## Septin (SEPTIN5), Macaca mulatta

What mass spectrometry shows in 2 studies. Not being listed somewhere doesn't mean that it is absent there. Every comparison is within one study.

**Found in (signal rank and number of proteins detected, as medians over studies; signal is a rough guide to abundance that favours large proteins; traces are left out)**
- supramarginal gyrus | no. 150 of 6200 (1 study)
- superior temporal gyrus | no. 150 of 6000 (1 study)
- frontal pole | no. 150 of 6000 (1 study)
- hippocampus | no. 280 of 5800 (1 study)
- hypothalamus | no. 330 of 6100 (1 study)
- dorsolateral prefrontal cortex | no. 190 of 1100 (1 study)
- entorhinal cortex | no. 220 of 1300 (1 study)
- primary visual cortex | no. 290 of 1200 (1 study)
- pituitary gland | no. 1700 of 7200 (1 study)